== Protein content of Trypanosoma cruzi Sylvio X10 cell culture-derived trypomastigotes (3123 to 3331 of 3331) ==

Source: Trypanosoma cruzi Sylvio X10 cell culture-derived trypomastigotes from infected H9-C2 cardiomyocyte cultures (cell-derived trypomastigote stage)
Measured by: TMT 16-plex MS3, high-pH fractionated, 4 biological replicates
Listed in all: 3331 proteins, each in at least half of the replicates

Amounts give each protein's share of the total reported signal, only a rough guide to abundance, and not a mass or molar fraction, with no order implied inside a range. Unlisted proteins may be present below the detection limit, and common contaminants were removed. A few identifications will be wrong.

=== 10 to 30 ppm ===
{"symbol": "C3747_130g53", "accession": "A0A2V2WB96", "name": "Uncharacterized protein"}
{"symbol": "C3747_135g34", "accession": "A0A2V2W9B4", "name": "Uncharacterized protein"}
{"symbol": "C3747_193g57", "accession": "A0A2V2W2L7", "name": "Solanesyl-diphosphate synthase"}
{"symbol": "C3747_19g126", "accession": "A0A2V2XEK9", "name": "Putative NADH dehydrogenase"}
{"symbol": "C3747_1g372", "accession": "A0A2V2W1Z3", "name": "Uncharacterized protein"}
{"symbol": "C3747_203g65", "accession": "A0A2V2W0B3", "name": "Putative trans-sialidase, Group VI"}
{"symbol": "C3747_21g175", "accession": "A0A2V2X7T2", "name": "Uncharacterized protein"}
{"symbol": "C3747_228g33", "accession": "A0A2V2VW78", "name": "Plasma membrane ATPase"}
{"symbol": "C3747_22g252", "accession": "A0A2V2X763", "name": "Translation initiation factor IF-2, mitochondrial"}
{"symbol": "C3747_272g3", "accession": "A0A2V2VHS2", "name": "Uncharacterized protein"}
{"symbol": "C3747_40g123", "accession": "A0A2V2X201", "name": "Paraflagellar rod protein"}
{"symbol": "C3747_47g47", "accession": "A0A2V2WXD0", "name": "Present in the outer mitochondrial membrane proteome 25"}
{"symbol": "C3747_48g26", "accession": "A0A2V2WVW8", "name": "Phospholipid-transporting ATPase"}
{"symbol": "C3747_50g161", "accession": "A0A2V2X1J4", "name": "FAM91 N-terminal domain-containing protein"}
{"symbol": "C3747_60g59", "accession": "A0A2V2WT23", "name": "SKP1-like protein"}
{"symbol": "C3747_83g58", "accession": "A0A2V2WMY0", "name": "Dynamin N-terminal domain-containing protein"}
{"symbol": "C3747_87g71", "accession": "A0A2V2WJE4", "name": "Uncharacterized protein"}
{"symbol": "C4B63_104g83", "accession": "A0A2V2UVX5", "name": "Putative adrenodoxin"}
{"symbol": "C4B63_10g482", "accession": "A0A2V2VS65", "name": "DNA-directed RNA polymerase II subunit RPB4"}
{"symbol": "C4B63_117g52", "accession": "A0A2V2UR53", "name": "Putative choline/carnitine O-acyltransferase"}
{"symbol": "C4B63_118g20", "accession": "A0A2V2UR40", "name": "Putative retrotransposon hot spot (RHS) protein"}
{"symbol": "C4B63_119g34", "accession": "A0A2V2UUJ4", "name": "Putative retrotransposon hot spot (RHS) protein"}
{"symbol": "C4B63_120g70", "accession": "A0A2V2UTB7", "name": "Putative Peptide chain release factor 1, mitochondrial"}
{"symbol": "C4B63_12g196", "accession": "A0A2V2VQS0", "name": "Uncharacterized protein"}
{"symbol": "C4B63_12g297", "accession": "A0A2V2VPQ5", "name": "SURP motif domain-containing protein"}
{"symbol": "C4B63_13g120", "accession": "A0A2V2VP98", "name": "Uncharacterized protein"}
{"symbol": "C4B63_148g34", "accession": "A0A2V2UMX5", "name": "Putative pumilio/PUF RNA binding protein 7"}
{"symbol": "C4B63_157g36", "accession": "A0A2V2UQP8", "name": "Putative trans-sialidase, Group II"}
{"symbol": "C4B63_160g6", "accession": "A0A2V2UMB7", "name": "Putative poly(A)-specific ribonuclease PARN"}
{"symbol": "C4B63_16g148", "accession": "A0A2V2VNN4", "name": "Putative vesicle transport v-SNARE 11"}
{"symbol": "C4B63_17g282", "accession": "A0A2V2VNL0", "name": "SPRY domain-containing protein"}
{"symbol": "C4B63_187g2", "accession": "A0A2V2UPG8", "name": "RRM domain-containing protein"}
{"symbol": "C4B63_19g114", "accession": "A0A2V2VJ62", "name": "COP9 signalosome complex subunit 7"}
{"symbol": "C4B63_19g83", "accession": "A0A2V2VJJ8", "name": "Regulatory-associated protein of TOR1"}
{"symbol": "C4B63_214g13", "accession": "A0A2V2UKM6", "name": "Putative UDP-Gal or UDP-GlcNAc-dependent glycosyltransferase"}
{"symbol": "C4B63_21g53", "accession": "A0A2V2VGQ1", "name": "Putative RNA-binding protein"}
{"symbol": "C4B63_235g5", "accession": "A0A2V2UJZ5", "name": "Ubiquinone biosynthesis protein COQ4 homolog, mitochondrial"}
{"symbol": "C4B63_250g25", "accession": "A0A2V2UM44", "name": "Putative retrotransposon hot spot (RHS) protein"}
{"symbol": "C4B63_259g9", "accession": "A0A2V2UIN2", "name": "Putative Ran-binding protein"}
{"symbol": "C4B63_28g171", "accession": "A0A2V2VF79", "name": "Putative RNA-binding protein 38"}
{"symbol": "C4B63_293g3", "accession": "A0A2V2UIC3", "name": "Uncharacterized protein"}
{"symbol": "C4B63_2g150", "accession": "A0A2V2W4C8", "name": "Sperm-tail PG-rich repeat"}
{"symbol": "C4B63_2g152", "accession": "A0A2V2W2H3", "name": "Chromosome passenger complex (CPC) protein INCENP N terminal"}
{"symbol": "C4B63_2g70", "accession": "A0A2V2W148", "name": "Uncharacterized protein"}
{"symbol": "C4B63_2g732", "accession": "A0A2V2W4N8", "name": "Uncharacterized protein"}
{"symbol": "C4B63_30g186", "accession": "A0A2V2VB77", "name": "Uncharacterized protein"}
{"symbol": "C4B63_314g11", "accession": "A0A2V2UL26", "name": "Uncharacterized protein"}
{"symbol": "C4B63_34g106", "accession": "A0A2V2VD14", "name": "Uncharacterized protein"}
{"symbol": "C4B63_35g99", "accession": "A0A2V2V908", "name": "Flagellar calcium-binding 24 kDa protein"}
{"symbol": "C4B63_39g324", "accession": "A0A2V2V7F6", "name": "Aminomethyltransferase"}
{"symbol": "C4B63_39g340", "accession": "A0A2V2V9H2", "name": "Putative replication factor C, subunit 4"}
{"symbol": "C4B63_39g350", "accession": "A0A2V2V6L9", "name": "Membrane-bound acid phosphatase 2"}
{"symbol": "C4B63_40g112", "accession": "A0A2V2V6A7", "name": "Uncharacterized protein"}
{"symbol": "C4B63_40g98", "accession": "A0A2V2VCL5", "name": "Uncharacterized protein"}
{"symbol": "C4B63_41g136", "accession": "A0A2V2V6B3", "name": "SAC3/GANP/THP3 conserved domain-containing protein"}
{"symbol": "C4B63_41g81", "accession": "A0A2V2V674", "name": "DUF866 domain-containing protein"}
{"symbol": "C4B63_42g51", "accession": "A0A2V2V806", "name": "Putative mitochondrial oligo U binding protein TBRGG1"}
{"symbol": "C4B63_43g168", "accession": "A0A2V2V4H2", "name": "Uncharacterized protein"}
{"symbol": "C4B63_44g129", "accession": "A0A2V2V8A5", "name": "PPM-type phosphatase domain-containing protein"}
{"symbol": "C4B63_46g25", "accession": "A0A2V2V3R3", "name": "Putative phospholipid-transporting ATPase 1-like protein"}
{"symbol": "C4B63_47g83", "accession": "A0A2V2V3F3", "name": "Putative nuclear cap binding complex subunit CBP110"}
{"symbol": "C4B63_4g1393c", "accession": "A0A2V2W1J2", "name": "U1-type domain-containing protein"}
{"symbol": "C4B63_4g3069c", "accession": "A0A2V2VY90", "name": "Cytochrome c oxidase assembly protein COX19"}
{"symbol": "C4B63_4g487", "accession": "A0A2V2VYA9", "name": "Methyltransferase type 11 domain-containing protein"}
{"symbol": "C4B63_4g497", "accession": "A0A2V2VY93", "name": "GDP-mannose 4,6-dehydratase"}
{"symbol": "C4B63_4g513", "accession": "A0A2V2VYB0", "name": "Target of rapamycin complex subunit LST8"}
{"symbol": "C4B63_55g26", "accession": "A0A2V2UZR8", "name": "Mitochondrial DNA topoisomerase II"}
{"symbol": "C4B63_55g91", "accession": "A0A2V2UZX1", "name": "WW domain-containing protein"}
{"symbol": "C4B63_605g1", "accession": "A0A2V2UFR9", "name": "Putative retrotransposon hot spot (RHS) protein"}
{"symbol": "C4B63_605g4", "accession": "A0A2V2UFN8", "name": "Putative retrotransposon hot spot (RHS) protein"}
{"symbol": "C4B63_61g96", "accession": "A0A2V2UZ30", "name": "J domain-containing protein"}
{"symbol": "C4B63_6g256", "accession": "A0A2V2VWM6", "name": "dihydrolipoyllysine-residue succinyltransferase"}
{"symbol": "C4B63_6g263", "accession": "A0A2V2VWN5", "name": "Putative membrane-bound acid phosphatase"}
{"symbol": "C4B63_6g573", "accession": "A0A2V2VVW0", "name": "Leucine zipper transcription factor-like protein 1"}
{"symbol": "C4B63_72g80", "accession": "A0A2V2UWU5", "name": "Putative cAMP-specific phosphodiesterase"}
{"symbol": "C4B63_76g32", "accession": "A0A2V2UW88", "name": "Putative guide RNA associated protein, GAP2"}
{"symbol": "C4B63_79g1", "accession": "A0A2V2UVW7", "name": "Putative R27-2 protein"}
{"symbol": "C4B63_7g209", "accession": "A0A2V2VYC9", "name": "DNA/RNA-binding protein Alba-like domain-containing protein"}
{"symbol": "C4B63_80g4", "accession": "A0A2V2UZ29", "name": "Unconventional myosin"}
{"symbol": "C4B63_80g59", "accession": "A0A2V2UY48", "name": "Putative retrotransposon hot spot protein (RHS,)"}
{"symbol": "C4B63_87g12", "accession": "A0A2V2UU99", "name": "Putative cytochrome c1, heme protein, mitochondrial"}
{"symbol": "C4B63_87g24", "accession": "A0A2V2UUA7", "name": "Putative nonspecific lipid-transfer protein"}
{"symbol": "C4B63_96g92", "accession": "A0A2V2UYC7", "name": "Putative retrotransposon hot spot protein (RHS,)"}
{"symbol": "C4B63_9g323", "accession": "A0A2V2VW31", "name": "Uncharacterized protein"}
{"symbol": "C4B63_9g490", "accession": "A0A2V2VSB1", "name": "Putative aquaporin-like protein"}
{"symbol": "C4B63_9g517", "accession": "A0A2V2VY55", "name": "Putative methionyl-tRNA formyltransferase"}
{"symbol": "ECC02_001571", "accession": "A0A7J6YFY0", "name": "AB hydrolase-1 domain-containing protein"}
{"symbol": "ECC02_001644", "accession": "A0A7J6YEJ8", "name": "Enoyl reductase (ER) domain-containing protein"}
{"symbol": "ECC02_003022", "accession": "A0A7J6YCJ6", "name": "Hemagluttinin family protein"}
{"symbol": "ECC02_003625", "accession": "A0A7J6YAA1", "name": "Calpain catalytic domain-containing protein"}
{"symbol": "ECC02_004722", "accession": "A0A7J6Y7X0", "name": "USP domain-containing protein"}
{"symbol": "ECC02_004886", "accession": "A0A7J6Y665", "name": "VPS37 C-terminal domain-containing protein"}
{"symbol": "ECC02_005150", "accession": "A0A7J6Y4U4", "name": "Basal body protein"}
{"symbol": "ECC02_006460", "accession": "A0A7J6Y1P0", "name": "RRM domain-containing protein"}
{"symbol": "ECC02_006641", "accession": "A0A7J6Y0Y5", "name": "nicotinamidase"}
{"symbol": "ECC02_007114", "accession": "A0A7J6XZM4", "name": "RanBP2-type domain-containing protein"}
{"symbol": "ECC02_008192", "accession": "A0A7J6XWQ7", "name": "Uncharacterized protein"}
{"symbol": "ECC02_013812", "accession": "A0A7J6XGE6", "name": "Peptidase M20 dimerisation domain-containing protein"}
{"symbol": "LSM8", "accession": "Q4DB92", "name": "U6 snRNA-associated Sm-like protein LSm8"}
{"symbol": "MOQ_000029", "accession": "K2NPG5", "name": "Uncharacterized protein"}
{"symbol": "MOQ_001111", "accession": "K2MTW0", "name": "Peptidase S54 rhomboid domain-containing protein"}
{"symbol": "MOQ_001311", "accession": "K2NU21", "name": "Haloacid dehalogenase-like hydrolase, putative"}
{"symbol": "MOQ_002648", "accession": "K2NX55", "name": "Uracil phosphoribosyltransferase, putative"}
{"symbol": "MOQ_004543", "accession": "K2M9C1", "name": "Trans-sialidase, putative"}
{"symbol": "MOQ_004735", "accession": "K2MWD0", "name": "Kinesin, putative"}
{"symbol": "MOQ_005684", "accession": "K2M6C9", "name": "Serine/threonine-protein phosphatase"}
{"symbol": "MOQ_010232", "accession": "K2MUT2", "name": "Amidase domain-containing protein"}
{"symbol": "Tc00.1047053503555.20", "accession": "Q4CT44", "name": "Uncharacterized protein"}
{"symbol": "Tc00.1047053504797.20", "accession": "Q4DJ28", "name": "COX assembly mitochondrial protein"}
{"symbol": "Tc00.1047053505163.60", "accession": "Q4D2D1", "name": "Rho termination factor N-terminal domain-containing protein"}
{"symbol": "Tc00.1047053506247.30", "accession": "Q4E153", "name": "RNA editing complex protein MP63, putative"}
{"symbol": "Tc00.1047053506315.20", "accession": "Q4D7A3", "name": "Uncharacterized protein"}
{"symbol": "Tc00.1047053506337.10", "accession": "Q4DKY7", "name": "Vacuolar protein sorting-associated protein-like, putative"}
{"symbol": "Tc00.1047053506559.20", "accession": "Q4E5C5", "name": "Uncharacterized protein"}
{"symbol": "Tc00.1047053506583.10", "accession": "Q4CWR6", "name": "Small nuclear ribonucleoprotein, putative"}
{"symbol": "Tc00.1047053506789.340", "accession": "Q4DZV5", "name": "Uncharacterized protein"}
{"symbol": "Tc00.1047053507129.10", "accession": "Q4CV94", "name": "Actin 2, putative"}
{"symbol": "Tc00.1047053507541.30", "accession": "Q4CSP0", "name": "non-specific serine/threonine protein kinase"}
{"symbol": "Tc00.1047053507771.50", "accession": "Q4DCL8", "name": "Glycerolphosphate mutase, putative"}
{"symbol": "Tc00.1047053507949.50", "accession": "Q4DS13", "name": "Uncharacterized protein"}
{"symbol": "Tc00.1047053507951.160", "accession": "Q4DUS2", "name": "Succinate dehydrogenase flavoprotein subunit"}
{"symbol": "Tc00.1047053508567.49", "accession": "Q4D8F9", "name": "Uncharacterized protein"}
{"symbol": "Tc00.1047053508625.150", "accession": "Q4DBR1", "name": "L-ribulokinase, putative"}
{"symbol": "Tc00.1047053508815.140", "accession": "Q4DMJ0", "name": "Protein transport protein sec13, putative"}
{"symbol": "Tc00.1047053508851.200", "accession": "Q4DJB4", "name": "NUP-1 protein"}
{"symbol": "Tc00.1047053508879.120", "accession": "Q4DXE4", "name": "Uncharacterized protein"}
{"symbol": "Tc00.1047053509023.190", "accession": "Q4DRM7", "name": "Uncharacterized protein"}
{"symbol": "Tc00.1047053509683.10", "accession": "Q4DLU4", "name": "Uncharacterized protein"}
{"symbol": "Tc00.1047053510359.260", "accession": "Q4E545", "name": "Mitochondrial import inner membrane translocase subunit TIM22"}
{"symbol": "Tc00.1047053510445.61", "accession": "Q4CSC3", "name": "Rhodanese domain-containing protein"}
{"symbol": "Tc00.1047053510525.20", "accession": "Q4D6W7", "name": "Large ribosomal subunit protein uL22c"}
{"symbol": "Tc00.1047053510743.90", "accession": "Q4D7B2", "name": "CCHC-type domain-containing protein"}
{"symbol": "Tc00.1047053510885.30", "accession": "Q4DP55", "name": "Uncharacterized protein"}
{"symbol": "Tc00.1047053510911.50", "accession": "Q4CZF0", "name": "Glycine cleavage system P protein"}
{"symbol": "Tc00.1047053511033.29", "accession": "Q4CS68", "name": "Uncharacterized protein"}
{"symbol": "Tc00.1047053511249.44", "accession": "Q4DDY3", "name": "Vacuolar transporter chaperone, putative"}
{"symbol": "Tc00.1047053511807.60", "accession": "Q4E1D9", "name": "Uncharacterized protein"}
{"symbol": "Tc00.1047053511815.50", "accession": "Q4DJA0", "name": "C3H1-type domain-containing protein"}
{"symbol": "Tc00.1047053511907.70", "accession": "Q4DY80", "name": "Short chain dehydrogenase/reductase, putative"}
{"symbol": "TCDM_00071", "accession": "V5C2Q3", "name": "Uncharacterized protein"}
{"symbol": "TCDM_00709", "accession": "V5BBE3", "name": "Unspecified product"}
{"symbol": "TCDM_00877", "accession": "V5BRA9", "name": "E3 ubiquitin-protein ligase listerin"}
{"symbol": "TCDM_00895", "accession": "V5BRC4", "name": "Cap-specific mRNA (nucleoside-2'-O-)-methyltransferase"}
{"symbol": "TCDM_00901", "accession": "V5BAW8", "name": "Copper homeostasis protein cutC homolog"}
{"symbol": "TCDM_01110", "accession": "V5BZP6", "name": "Protein phosphatase 2C"}
{"symbol": "TCDM_01573", "accession": "V5BTS8", "name": "Golgi reassembly stacking protein"}
{"symbol": "TCDM_01708", "accession": "V5BTC8", "name": "Electron transfer flavoprotein-ubiquinone oxidoreductase"}
{"symbol": "TCDM_01744", "accession": "V5BNU6", "name": "RRM domain-containing protein"}
{"symbol": "TCDM_01789", "accession": "V5B8B7", "name": "Vesicular transport-associated repeat protein"}
{"symbol": "TCDM_01954", "accession": "V5BN28", "name": "Heat shock protein DNAJ"}
{"symbol": "TCDM_02171", "accession": "V5BX74", "name": "Uncharacterized protein"}
{"symbol": "TCDM_02333", "accession": "V5B6F9", "name": "Uncharacterized protein"}
{"symbol": "TCDM_02884", "accession": "V5BQ67", "name": "ABC1 protein"}
{"symbol": "TCDM_02993", "accession": "V5B4U9", "name": "C3H1-type domain-containing protein"}
{"symbol": "TCDM_03029", "accession": "V5BKF4", "name": "Bardet-Biedl syndrome 7 protein"}
{"symbol": "TCDM_03646", "accession": "V5BSS9", "name": "Vacuolar ATP synthase subunit d"}
{"symbol": "TCDM_04573", "accession": "V5BQC3", "name": "Uncharacterized protein"}
{"symbol": "TCDM_04768", "accession": "V5BFP9", "name": "dihydrolipoyllysine-residue acetyltransferase"}
{"symbol": "TCDM_05158", "accession": "V5DFQ5", "name": "Uncharacterized protein"}
{"symbol": "TCDM_05212", "accession": "V5DFK1", "name": "Uncharacterized protein"}
{"symbol": "TCDM_05228", "accession": "V5AZ98", "name": "Uncharacterized protein"}
{"symbol": "TCDM_05573", "accession": "V5BIB9", "name": "ABC transporter"}
{"symbol": "TCDM_05706", "accession": "V5BI13", "name": "BRCT domain-containing protein"}
{"symbol": "TCDM_05753", "accession": "V5BI42", "name": "AAA ATPase"}
{"symbol": "TCDM_05870", "accession": "V5BHW6", "name": "Plus3 domain-containing protein"}
{"symbol": "TCDM_06512", "accession": "V5AWH9", "name": "Uncharacterized protein"}
{"symbol": "TCDM_06518", "accession": "V5AWI3", "name": "CCHC-type domain-containing protein"}
{"symbol": "TCDM_06623", "accession": "V5AWB7", "name": "Flap endonuclease 1"}
{"symbol": "TCDM_06645", "accession": "V5BGD1", "name": "Flagellum attachment zone protein 13"}
{"symbol": "TCDM_07348", "accession": "V5BA52", "name": "PRP1 splicing factor N-terminal domain-containing protein"}
{"symbol": "TCDM_07636", "accession": "V5BIK2", "name": "C2HC/C3H-type domain-containing protein"}
{"symbol": "TCDM_08147", "accession": "V5D8X0", "name": "BRO1 domain-containing protein"}
{"symbol": "TCDM_08233", "accession": "V5B853", "name": "Uncharacterized protein"}
{"symbol": "TCDM_08505", "accession": "V5BC53", "name": "Uncharacterized protein"}
{"symbol": "TCDM_09164", "accession": "V5D6M9", "name": "PUB domain-containing protein"}
{"symbol": "TCDM_09282", "accession": "V5AQC4", "name": "Uncharacterized protein"}
{"symbol": "TCDM_09354", "accession": "V5BEQ8", "name": "DNA-directed RNA polymerase III subunit RPC3"}
{"symbol": "TCDM_09858", "accession": "V5B8U8", "name": "Mitogen-activated protein kinase"}
{"symbol": "TCDM_10373", "accession": "V5B7K2", "name": "Chromosome partition protein Smc"}
{"symbol": "TCDM_13461", "accession": "V5AN81", "name": "Retrotransposon hot spot (RHS) protein"}
{"symbol": "TCDM_13869", "accession": "V5DJ79", "name": "MIF4G domain-containing protein"}
{"symbol": "TCDM_14394", "accession": "V5DI02", "name": "Tim10-like domain-containing protein"}

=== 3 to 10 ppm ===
{"symbol": "A0A6B7FQF0", "accession": "A0A6B7FQF0", "protein": "Phosphodiesterase"}
{"symbol": "C3747_148g107", "accession": "A0A2V2W7Q4", "protein": "Uncharacterized protein"}
{"symbol": "C3747_23g327", "accession": "A0A2V2XC95", "protein": "Putative carnitine O-acetyltransferase"}
{"symbol": "C3747_57g66", "accession": "A0A2V2WV26", "protein": "Putative Mitochondrial ribosomal protein S18"}
{"symbol": "C3747_71g13", "accession": "A0A2V2WNI6", "protein": "Putative poly(A)-specific ribonuclease PARN"}
{"symbol": "C3747_73g445c", "accession": "A0A2V2WN25", "protein": "Succinate dehydrogenase cytochrome B subunit"}
{"symbol": "C3747_9g96", "accession": "A0A2V2XGG9", "protein": "Xrn1 N-terminal domain-containing protein"}
{"symbol": "C4B63_104g57", "accession": "A0A2V2USH2", "protein": "Hexosyltransferase"}
{"symbol": "C4B63_17g95", "accession": "A0A2V2VMM9", "protein": "Vacuolar protein sorting-associated protein 29"}
{"symbol": "C4B63_19g254", "accession": "A0A2V2VKM8", "protein": "Putative copper-transporting ATPase-like protein"}
{"symbol": "C4B63_235g11", "accession": "A0A2V2UJW7", "protein": "Transmembrane protein"}
{"symbol": "C4B63_27g229", "accession": "A0A2V2VFP5", "protein": "Cyclin 1"}
{"symbol": "C4B63_28g148", "accession": "A0A2V2VCS8", "protein": "Putative DnaJ chaperone protein"}
{"symbol": "C4B63_38g320c", "accession": "A0A2V2V7K7", "protein": "CHCH domain-containing protein"}
{"symbol": "C4B63_52g133", "accession": "A0A2V2V0U6", "protein": "Putative kinesin-like protein"}
{"symbol": "C4B63_55g27", "accession": "A0A2V2V477", "protein": "Uncharacterized protein"}
{"symbol": "C4B63_72g82", "accession": "A0A2V2UX16", "protein": "Uncharacterized protein"}
{"symbol": "C4B63_7g422", "accession": "A0A2V2VUH8", "protein": "Dihydropteridine reductase"}
{"symbol": "C4B63_84g56", "accession": "A0A2V2UUR4", "protein": "Surface membrane protein"}
{"symbol": "MOQ_003467", "accession": "K2MBX5", "protein": "Uncharacterized protein"}
{"symbol": "Tc00.1047053511469.100", "accession": "Q4DCI2", "protein": "3-methyl-2-oxobutanoate dehydrogenase (2-methylpropanoyl-transferring)"}
{"symbol": "TCDM_01046", "accession": "V5BAE3", "protein": "Protein-serine/threonine kinase"}
{"symbol": "TCDM_02336", "accession": "V5BWA7", "protein": "Phosphatidic acid phosphatase"}
{"symbol": "TCDM_03061", "accession": "V5BPN5", "protein": "COX assembly mitochondrial protein"}
{"symbol": "TCDM_03177", "accession": "V5BU29", "protein": "Aldehyde dehydrogenase"}
{"symbol": "TCDM_06094", "accession": "V5BHC0", "protein": "Uncharacterized protein"}
{"symbol": "TCDM_08533", "accession": "V5BC36", "protein": "Present in the outer mitochondrial membrane proteome 22"}